# Serine/threonine-protein kinase tousled-like 1 (tlk-1), Caenorhabditis elegans [P34314]

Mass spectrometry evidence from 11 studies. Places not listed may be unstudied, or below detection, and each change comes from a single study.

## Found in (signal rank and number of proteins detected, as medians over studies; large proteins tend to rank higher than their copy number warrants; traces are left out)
• gonad  #1300 of 2700 (1 study)
• L4 larva  #2300 of 6000 (1 study)
• whole organism  #2200 of 3200 (1 study)
• whole body  #2900 of 5300 (4 studies, 2400 to 3000)
• whole animal  #3100 of 6000 (1 study)
• young adult  #3400 of 5200 (2 studies, 3300 to 3600)

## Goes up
• insoluble protein aggregates from Caenorhabditis elegans | day 6 vs day 0, wild type | 3-fold (n=3)
• whole Caenorhabditis elegans worms | ufd-3 mutant vs wild type | 1.6-fold (n=3)
• whole adult C. elegans worms | daf-2(e1370) vs wild type, both at day 15 of adulthood | 2.4-fold (n=4)

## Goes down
• soluble fraction of lysate from non-synchronized hsp-17 deletion Caenorhabditis elegans heated at 37 °C | added Hsp17 vs no added chaperone | 2.2-fold (n=4)
• soluble fraction of lysate from non-synchronized hsp-17 deletion Caenorhabditis elegans heated at 37 °C | added Sip1 vs no added chaperone | 3.4-fold (n=4)